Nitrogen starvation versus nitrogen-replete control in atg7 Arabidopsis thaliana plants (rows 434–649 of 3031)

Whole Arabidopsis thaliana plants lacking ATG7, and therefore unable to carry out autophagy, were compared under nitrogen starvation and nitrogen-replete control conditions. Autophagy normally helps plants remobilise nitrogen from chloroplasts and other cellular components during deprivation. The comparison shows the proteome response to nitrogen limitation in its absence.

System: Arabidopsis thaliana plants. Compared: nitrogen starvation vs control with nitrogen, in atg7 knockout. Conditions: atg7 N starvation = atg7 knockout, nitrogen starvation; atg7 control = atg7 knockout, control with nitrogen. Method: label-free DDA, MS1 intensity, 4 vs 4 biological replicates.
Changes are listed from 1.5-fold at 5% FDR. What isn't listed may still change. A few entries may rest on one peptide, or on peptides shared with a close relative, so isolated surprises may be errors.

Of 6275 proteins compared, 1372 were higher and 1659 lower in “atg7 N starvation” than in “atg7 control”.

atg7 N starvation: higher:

| Gene name | Protein name | Fold |
| --- | --- | --- |
| SPP1 | Probable sucrose-phosphatase 1 | 6.8x |
| TFIIA-S | Transcription initiation factor IIA subunit 2 | 6.8x |
| HIT4 | Protein HEAT INTOLERANT 4 | 6.8x |
| FLA16 | Fasciclin-like arabinogalactan protein 16 | 6.7x |
| PES1 | Phytyl ester synthase 1, chloroplastic | 6.7x |
| GSTU9 | Glutathione S-transferase U9 | 6.6x |
| UGT71C3 | UDP-glycosyltransferase 71C3 | 6.6x |
| CCaP3 | Cytosolic calcium-binding protein 3 | 6.6x |
| USPL1 | BURP domain protein USPL1 | 6.6x |
| LAC3 | Laccase-3 | 6.5x |
| At1g06840 | Probable LRR receptor-like serine/threonine-protein kinase At1g06840 | 6.5x |
| SUS3 | Sucrose synthase 3 | 6.5x |
| ENT1 | Equilibrative nucleotide transporter 1 | 6.5x |
| LTPG16 | Non-specific lipid transfer protein GPI-anchored 16 | 6.5x |
| CML35 | Probable calcium-binding protein CML35 | 6.5x |
| SCPL48 | Serine carboxypeptidase-like 48 | 6.5x |
| DSEL | Phospholipase A1-IIgamma | 6.4x |
| At1g60730 | Probable aldo-keto reductase 5 | 6.3x |
| AIH | Agmatine deiminase | 6.2x |
| FLS3 | Flavonol synthase 3 | 6.2x |
| AT1G14130.1 | DIOXYGENASE FOR AUXIN OXIDATION 1 | 6.2x |
| NHL3 | NDR1/HIN1-like protein 3 | 6.2x |
| NFYB2 | Nuclear transcription factor Y subunit B-2 | 6.1x |
| TFCA | Tubulin-folding cofactor A | 6.1x |
| RNS3 | Ribonuclease 3 | 6.1x |
| UGT75C1 | UDP-glycosyltransferase 75C1 | 6.1x |
| ChlADR2 | NADPH-dependent aldehyde reductase 2, chloroplastic | 6.1x |
| At1g43910 | AAA-ATPase At1g43910 | 6x |
| ABCG34 | ABC transporter G family member 34 | 6x |
| At1g80190 | partner of SLD five 1 | 6x |
| At4g03250 | Homeodomain-like superfamily protein | 5.9x |
| DIN4 | 2-oxoisovalerate dehydrogenase subunit beta 2, mitochondrial | 5.9x |
| KIC | Calcium-binding protein KIC | 5.9x |
| IPS2 | Inositol-3-phosphate synthase isozyme 2 | 5.8x |
| UGT72B3 | UDP-glycosyltransferase 72B3 | 5.7x |
| At3g61200 | Thioesterase domain-containing protein | 5.7x |
| GCS2 | Alpha-glucosidase 2 | 5.6x |
| At2g30530 | (thale cress) hypothetical protein | 5.5x |
| At3g13560 | Glucan endo-1,3-beta-glucosidase 4 | 5.5x |
| NSP5 | Thiohydroximate-O-sulfate sulfur/sulfate-lyase (nitrile-forming) NSP5 | 5.5x |
| At5g19140 | (thale cress) hypothetical protein | 5.5x |
| At2g41380 | (thale cress) hypothetical protein | 5.5x |
| PER54 | Peroxidase 54 | 5.4x |
| AT3G56630.1 | cytochrome P450, family 94, subfamily D, polypeptide 2 | 5.4x |
| INVA | Alkaline/neutral invertase A, mitochondrial | 5.3x |
| At1g75210 | Cytosolic IMP-GMP specific 5-nucleotidase, putative | 5.3x |
| SGPP | Haloacid dehalogenase-like hydrolase domain-containing protein Sgpp | 5.3x |
| FER1 | Ferritin-1, chloroplastic | 5.3x |
| PAL4 | Phenylalanine ammonia-lyase 4 | 5.3x |
| At5g01610 | Uncharacterized protein At5g01610 | 5.2x |
| APA3 | Aspartic proteinase A3 | 5.2x |
| UGT87A2 | UDP-glycosyltransferase 87A2 | 5.2x |
| PAL2 | Phenylalanine ammonia-lyase 2 | 5.2x |
| At5g52882 | AT5G52882 protein | 5.2x |
| PER42 | Peroxidase 42 | 5.2x |
| RD29A | Low-temperature-induced 78 kDa protein | 5.1x |
| PGDH3 | D-3-phosphoglycerate dehydrogenase 3, chloroplastic | 5.1x |
| At5g43450 | 1-aminocyclopropane-1-carboxylate oxidase homolog 10 | 5.1x |
| At5g58800 | Probable NAD(P)H dehydrogenase (quinone) FQR1-like 3 | 5.1x |
| PNC1 | Peroxisomal adenine nucleotide carrier 1 | 5.1x |
| At5g61450 | P-loop containing nucleoside triphosphate hydrolases superfamily protein | 5.1x |
| At4g15390 | HSR201 like protein | 4.9x |
| PER53 | Peroxidase 53 | 4.9x |
| OSCA1.4 | Hyperosmolality-gated Ca2+ permeable channel 1.4 | 4.9x |
| AXL1 | NEDD8-activating enzyme E1 regulatory subunit AXL | 4.9x |
| 4CL4 | 4-coumarate--CoA ligase 4 | 4.8x |
| FTSH10 | ATP-dependent zinc metalloprotease FTSH 10, mitochondrial | 4.8x |
| At5g19240 | Uncharacterized GPI-anchored protein At5g19240 | 4.8x |
| GLCNAC1PUT2 | UDP-N-acetylglucosamine diphosphorylase 2 | 4.7x |
| PRN2 | Pirin-like protein 2 | 4.7x |
| IMPDH | Inosine-5'-monophosphate dehydrogenase 1 | 4.7x |
| RABF1 | Ras-related protein RABF1 | 4.6x |
| At1g35190 | Fe2OG dioxygenase domain-containing protein | 4.6x |
| SUC1 | Sucrose transport protein SUC1 | 4.6x |
| SKS1 | Monocopper oxidase-like protein SKS1 | 4.5x |
| PAD4 | Lipase-like PAD4 | 4.5x |
| DSK2B | Ubiquitin domain-containing protein DSK2b | 4.5x |
| At3g26460 | Major latex protein-like | 4.5x |
| YLS8 | Thioredoxin-like protein YLS8 | 4.5x |
| PCAP2 | Plasma membrane-associated cation-binding protein 2 | 4.5x |
| AT5G35690.1 | Wss1/SPRTN type repair protease B | 4.5x |
| At3g07090 | AT3G07090 protein | 4.5x |
| NDB2 | External alternative NAD(P)H-ubiquinone oxidoreductase B2, mitochondrial | 4.5x |
| HST | Shikimate O-hydroxycinnamoyltransferase | 4.5x |
| FC1 | Ferrochelatase-1, chloroplastic/mitochondrial | 4.4x |
| At4g34950 | MAJOR FACILITATOR SUPERFAMILY 1 | 4.4x |
| At3g50300 | HXXXD-type acyl-transferase family protein | 4.4x |
| 4CL1 | 4-coumarate--CoA ligase 1 | 4.4x |

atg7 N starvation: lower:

| Symbol | Name | Fold |
| --- | --- | --- |
| AT1G07705.2 | Negative on TATA less2a | 12x |
| ISE2 | DExH-box ATP-dependent RNA helicase DExH15 chloroplastic | 12x |
| GSTU1 | Glutathione S-transferase U1 | 12x |
| SBT2.3 | Subtilisin-like protease SBT2.3 | 12x |
| AL7 | PHD finger protein ALFIN-LIKE 7 | 12x |
| AT1G17100.1 | cytosolic heme (tetrapyrrole) binding protein 1, haem-binding protein 1 | 11x |
| CYCT1-5 | Cyclin-T1-5 | 11x |
| CWINV1 | Beta-fructofuranosidase, insoluble isoenzyme CWINV1 | 11x |
| At1g78850 | EP1-like glycoprotein 3 | 11x |
| PTAC14 | Protein PLASTID TRANSCRIPTIONALLY ACTIVE 14 | 11x |
| NUP205 | Nuclear pore complex protein NUP205 | 11x |
| PSA3 | Photosystem I assembly factor PSA3, chloroplastic | 11x |
| BRIX1-2 | Ribosome biogenesis protein BRX1 homolog 2 | 11x |
| NOP2A | 25S rRNA (cytosine-C(5))-methyltransferase NOP2A | 11x |
| AHASS1 | Acetolactate synthase small subunit 1, chloroplastic | 11x |
| RS41 | Serine/arginine-rich splicing factor RS41 | 11x |
| At2g43610 | Endochitinase At2g43610 | 10x |
| At1g44920 | T12C22.21 protein | 10x |
| RH47 | DEAD-box ATP-dependent RNA helicase 47, mitochondrial | 10x |
| CS26 | S-sulfo-L-cysteine synthase (O-acetyl-L-serine-dependent), chloroplastic | 10x |
| APG | GDSL esterase/lipase APG | 10x |
| At1g49750 | At1g49750 | 10x |
| EXPA11 | Expansin-A11 | 10x |
| SCPL8 | Serine carboxypeptidase-like 8 | 10x |
| EXL4 | Protein EXORDIUM-like 4 | 9.9x |
| At4g22380 | H/ACA ribonucleoprotein complex subunit 2 | 9.9x |
| IQD32 | Protein IQ-DOMAIN 32 | 9.8x |
| At5g16810 | Protein kinase domain-containing protein | 9.8x |
| TOM6 | Mitochondrial import receptor subunit TOM6 homolog | 9.7x |
| XYL1 | Alpha-xylosidase 1 | 9.6x |
| At2g44710 | RNA-binding (RRM/RBD/RNP motifs) family protein | 9.5x |
| At3g27180 | At3g27180 | 9.5x |
| GLP1 | Germin-like protein subfamily 3 member 1 | 9.5x |
| BXL1 | Beta-D-xylosidase 1 | 9.5x |
| CPP1 | Protein CHAPERONE-LIKE PROTEIN OF POR1, chloroplastic | 9.4x |
| AT3G53030.1 | ser/arg-rich protein kinase 4 | 9.3x |
| AT2G04039.1 |  | 9.2x |
| AT4G21445.1 | CHLORORESPIRATORY REDUCTION 9 | 9.2x |
| AL4 | PHD finger protein ALFIN-LIKE 4 | 9.2x |
| IF3-2 | Translation initiation factor IF3-2, chloroplastic | 9.1x |
| MORF1 | Multiple organellar RNA editing factor 1, mitochondrial | 9x |
| SPR1 | Protein SPIRAL1 | 9x |
| rpl32 | Large ribosomal subunit protein bL32c | 9x |
| At5g04600 | (thale cress) hypothetical protein | 8.9x |
| At5g24490 | 30S ribosomal protein | 8.9x |
| rpoA | DNA-directed RNA polymerase subunit alpha | 8.9x |
| AT5G50310.1 |  | 8.9x |
| ACA4 | Calcium-transporting ATPase 4, plasma membrane-type | 8.8x |
| rps7-A | Small ribosomal subunit protein uS7cz/uS7cy | 8.8x |
| ARAD1 | Probable arabinosyltransferase ARAD1 | 8.8x |
| At4g26870 | Aspartate--tRNA ligase 1, cytoplasmic | 8.8x |
| EXPA3 | Expansin-A3 | 8.7x |
| EX2 | Protein EXECUTER 2, chloroplastic | 8.7x |
| At3g09210 | plastid transcriptionally active 13 | 8.7x |
| rpl23-A | Large ribosomal subunit protein uL23cz/uL23cy | 8.7x |
| At5g35180 | ENHANCED DISEASE RESISTANCE protein (DUF1336) | 8.7x |
| GASA4 | Gibberellin-regulated protein 4 | 8.6x |
| At5g44380 | Berberine bridge enzyme-like 24 | 8.6x |
| At1g33590 | Leucine-rich repeat (LRR) family protein | 8.6x |
| RHON1 | Rho-N domain-containing protein 1, chloroplastic | 8.4x |
| MORF9 | Multiple organellar RNA editing factor 9, chloroplastic | 8.4x |
| RPL7A | Large ribosomal subunit protein uL30z | 8.4x |
| At5g24690 | Uncharacterized protein At5g24690 | 8.4x |
| PTEN2A | Phosphatidylinositol 3,4,5-trisphosphate 3-phosphatase and protein-tyrosine-phosphatase PTEN2A | 8.4x |
| At2g14880 | DM2 domain-containing protein | 8.3x |
| RPL18 | Large ribosomal subunit protein uL18c | 8.3x |
| BOP1 | Ribosome biogenesis protein BOP1 homolog | 8.2x |
| At5g07030 | Peptidase A1 domain-containing protein | 8.2x |
| At4g18330 | protein-synthesizing GTPase | 8.2x |
| rps11 | Small ribosomal subunit protein uS11c | 8.2x |
| MRL1 | Pentatricopeptide repeat-containing protein MRL1, chloroplastic | 8.1x |
| At3g20230 | Ribosomal L18p/L5e family protein | 8x |
| RPL29 | Large ribosomal subunit protein uL29c | 8x |
| CHLD | Magnesium-chelatase subunit ChlD, chloroplastic | 8x |
| At5g60530 | Late embryogenesis abundant (LEA) protein-like protein | 8x |
| CKL3 | Casein kinase 1-like protein 3 | 7.9x |
| ARI7 | Probable E3 ubiquitin-protein ligase ARI7 | 7.8x |
| GGPPS1 | Heterodimeric geranylgeranyl pyrophosphate synthase large subunit 1, chloroplastic | 7.8x |
| PETs | Polyprotein of EF-Ts, chloroplastic | 7.7x |
| UBP1A | Oligouridylate-binding protein 1A | 7.7x |
| RH7 | DEAD-box ATP-dependent RNA helicase 7 | 7.6x |
| AZI1 | pEARLI1-like lipid transfer protein 1 | 7.6x |
| CTN | Splicing factor Cactin | 7.5x |
| At4g36390 | CDK5RAP1-like protein | 7.5x |
| TIC62 | Protein TIC 62, chloroplastic | 7.5x |
| RH51 | DEAD-box ATP-dependent RNA helicase 51 | 7.5x |
| YCF54 | Protein YCF54, chloroplastic | 7.4x |
| CSLB4 | Cellulose synthase-like protein B4 | 7.4x |
| THIC | Phosphomethylpyrimidine synthase, chloroplastic | 7.4x |

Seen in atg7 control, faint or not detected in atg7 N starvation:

| Symbol | Protein | Replicates detected |
| --- | --- | --- |
| At3g10020 | HYPOXIA RESPONSE UNKNOWN PROTEIN 26 | 4/4 |
| At3g59300 | Pentatricopeptide repeat (PPR) superfamily protein | 4/4 |
| GAT1_2.1 | Putative glutamine amidotransferase GAT1_2.1 | 4/4 |
| CHR4 | Protein CHROMATIN REMODELING 4 | 4/4 |
| UXT3 | UDP-xylose transporter 3 | 4/4 |
| PNSB2 | Photosynthetic NDH subunit of subcomplex B 2, chloroplastic | 4/4 |
| At1g35340 | ATP-dependent protease La (LON) domain protein | 4/4 |
| At1g27430 | GYF domain-containing protein | 4/4 |
| At1g70020 | Uncharacterized protein | 4/4 |
| At5g03610 | GDSL esterase/lipase At5g03610 | 4/4 |
| At1g75560 | CCHC-type domain-containing protein | 4/4 |
| CIPK9 | CBL-interacting serine/threonine-protein kinase 9 | 4/4 |
| AL3 | PHD finger protein ALFIN-LIKE 3 | 4/4 |
| MAK3 | N-alpha-acetyltransferase MAK3 | 4/4 |
| UBP23 | Ubiquitin carboxyl-terminal hydrolase 23 | 4/4 |
| At1g01970 | Pentatricopeptide repeat-containing protein At1g01970 | 4/4 |
| UBP5 | Ubiquitin carboxyl-terminal hydrolase 5 | 4/4 |
| SNX2B | Sorting nexin 2B | 4/4 |
| ERF113 | Ethylene-responsive transcription factor ERF113 | 4/4 |
| At1g01930 | Uncharacterized protein At1g01930 | 4/4 |
| At4g07820 | (thale cress) hypothetical protein | 4/4 |
| OSB2 | Protein OSB2, chloroplastic | 4/4 |
| FPG1 | Formamidopyrimidine-DNA glycosylase | 4/4 |
| At5g19130 | GPI transamidase component family protein / Gaa1-like family protein | 4/4 |
| PCMP-H33 | Pentatricopeptide repeat-containing protein At2g29760, chloroplastic | 4/4 |
| SMC3 | Structural maintenance of chromosomes protein 3 | 4/4 |
| NOA1 | NO-associated protein 1, chloroplastic/mitochondrial | 4/4 |
| RMR4 | Receptor homology region, transmembrane domain- and RING domain-containing protein 4 | 4/4 |
| JAC1 | J domain-containing protein required for chloroplast accumulation response 1 | 4/4 |
| ARPC1A | Actin-related protein 2/3 complex subunit 1A | 4/4 |
| PCMP-E95 | Pentatricopeptide repeat-containing protein At3g22150, chloroplastic | 4/4 |
| At1g64500 | F1N19.7 | 4/4 |
| AT1G49510.3 | DELAYED PALE-GREENING1, embryo defective 1273 | 4/4 |
| At4g23540 | ARM repeat superfamily protein | 4/4 |
| At5g22100 | Probable RNA 3'-terminal phosphate cyclase-like protein | 4/4 |
| NFYB10 | Nuclear transcription factor Y subunit B-10 | 4/4 |
| At5g52380 | CCHC-type domain-containing protein | 4/4 |
| At2g23940 | Transmembrane protein | 4/4 |
| ALG12 | Dol-P-Man:Man(7)GlcNAc(2)-PP-Dol alpha-1,6-mannosyltransferase | 4/4 |